# Escherichia coli Potassium binding protein Kbp (kbp) [P0ADE6]

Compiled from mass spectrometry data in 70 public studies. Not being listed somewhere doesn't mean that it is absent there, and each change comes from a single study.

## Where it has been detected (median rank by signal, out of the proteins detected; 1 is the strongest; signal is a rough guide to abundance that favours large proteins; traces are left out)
- cultured cells (Escherichia coli with Escherichia phage hildybeyeler); #54 of 2400 (1 study)
- biofilm; #58 of 2100 (2 studies, 35 to 80)
- adhered cells; #180 of 1000 (1 study)
- cultured cells (Escherichia coli with Eggerthella lenta); #230 of 1300 (1 study)
- cultured cells; #340 of 1700 (58 studies, middle half 140 to 630)
- cultured cells (Escherichia coli with Escherichia virus T7); #470 of 2700 (1 study)
- cultured cells (Escherichia coli with Piromyces finnis); #370 of 1600 (1 study)

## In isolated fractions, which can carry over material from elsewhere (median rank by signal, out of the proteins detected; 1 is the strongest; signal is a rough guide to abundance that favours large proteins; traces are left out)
- cultured cells, Tris/SDS-soluble fraction; #3 of 650 (1 study)
- cultured cells, membrane vesicles, gradient fraction 8; #28 of 2000 (1 study)
- cultured cells, membrane vesicles; #28 of 1500 (1 study)
- cultured cells, membrane vesicles, gradient fraction 7; #38 of 2000 (1 study)
- cultured cells, membrane vesicles, gradient fraction 10; #34 of 1100 (1 study)
- cultured cells, membranes; #43 of 1600 (2 studies, 18 to 68)
- cultured cells, protein aggregates; #60 of 2400 (1 study)
- cultured cells, membrane vesicles, gradient fraction 11; #73 of 1900 (1 study)
- cultured cells, membrane vesicles, gradient fraction 6; #90 of 2000 (1 study)
- cultured cells, insoluble fraction; #98 of 2000 (2 studies, 60 to 140)
- cultured cells, inclusion bodies; #110 of 1100 (1 study)
- cultured cells, membrane vesicles, gradient fraction 5; #170 of 2000 (1 study)
- cultured cells, membrane vesicles, gradient fraction 4; #270 of 2000 (1 study)
- culture medium (Escherichia phage lambda with Escherichia coli); #320 of 1500 (1 study)
- cultured cells, soluble fraction; #580 of 2100 (1 study)

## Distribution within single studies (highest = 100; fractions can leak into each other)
- fractions of cultured cells: membrane vesicles, gradient fraction 8 100, membrane vesicles 85, membrane vesicles, gradient fraction 10 81, membrane vesicles, gradient fraction 7 80, down to membrane vesicles, gradient fraction 3 19
- fractions of cultured cells: Tris/SDS-soluble fraction 100, Tris/Triton X-100-soluble fraction 1

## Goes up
- pta mutant vs wild type, in Escherichia coli cells: 1.9× (n=3)
- fur deletion vs wild type, anaerobic growth, in uropathogenic Escherichia coli CFT073 cells grown in MOPS glucose minimal medium: 1.9× (n=3)
- early stationary phase vs exponential phase, in Escherichia coli K-12 DH5α cells grown in M9LB medium: 2.1× (n=3)
- early stationary phase vs exponential phase, in OOPS interphase (protein-RNA adducts) from UV-cross-linked Escherichia coli K-12 DH5α cells grown in M9LB medium: 2× (n=3)
- lon E240K suppressor vs rnpA49 parent, both at 30 C, in Escherichia coli K-12 MG1655 cultures: 1.7× (n=2)
- 5x rnpA49 amplification vs rnpA49 parent, both at 30 C, in Escherichia coli K-12 MG1655 cultures: 1.4× (n=2)
- strain LY177 vs strain BW25113, both in glucose, in Escherichia coli cells grown in M9 minimal medium: 2× (n=3)

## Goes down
- L31 deletion vs wild type, in Escherichia coli K-12 MG1655 cells: 1.6× (n=3)
- dnaKJ deletion vs wild type, in Escherichia coli MG1655 cells grown in LB: 2.8× (n=2)
- dnaKJ and lon deletion vs wild type, in Escherichia coli MG1655 cells grown in LB: 3.2× (n=2)
- periplasmic hGH production (Hbp signal peptide) vs empty vector, in Escherichia coli W3110 Δrha cells carrying a rhamnose-inducible expression vector, grown in LB: 2.7× (n=3)
- periplasmic hGH production (OmpA signal peptide) vs empty vector, in Escherichia coli W3110 Δrha cells carrying a rhamnose-inducible expression vector, grown in LB: 2.2× (n=3)
- 90 min outgrowth vs stationary phase (0 min), in Escherichia coli K-12 cells growing in LB: 1.5× (n=2)
- relA spoT double mutant vs wild type, in Escherichia coli MG1655 cultures grown to mid-log phase: 2× (n=3)
- hfq deletion vs wild type, in Escherichia coli K-12 MG1655 cells grown in Gutnick minimal medium and nitrogen-starved for 24 h: 3.5× (n=3)
- tusA deletion vs wild type, in Escherichia coli BW25113 cells grown anaerobically in LB with nitrate: 3.3× (n=3)
- mnmA deletion vs wild type, in Escherichia coli BW25113 cells grown anaerobically in LB with nitrate: 3.2× (n=3)
- glucose plus casamino acids vs glucose only, wild type, in Escherichia coli BW25113 cells grown in M9 minimal medium: 2.1× (n=3)
- glucose plus casamino acids vs glucose only, argR deletion, in Escherichia coli BW25113 cells grown in M9 minimal medium: 1.8× (n=3)
- glucose plus casamino acids vs glucose only, strain LY177, in Escherichia coli cells grown in M9 minimal medium: 3.6× (n=3)

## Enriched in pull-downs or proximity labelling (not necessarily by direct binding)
- DXPS-ABP 1 adduct pull-down vs biotin control, in pull-downs from Escherichia coli MG1655 lysate with immobilized DXPS-ABP 1 adducts: 2.8× (n=3, technical repeats)